**Mytilus galloprovincialis MGAL_10B089913 Reverse transcriptase domain-containing protein**

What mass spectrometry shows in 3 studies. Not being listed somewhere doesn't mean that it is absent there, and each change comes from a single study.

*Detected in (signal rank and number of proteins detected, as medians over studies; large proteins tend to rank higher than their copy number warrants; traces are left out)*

- oocytes [rank 260 of 2700 (1 study)]
- hemocytes [rank 610 of 1100 (1 study)]
- gill [rank 1200 of 3600 (1 study)]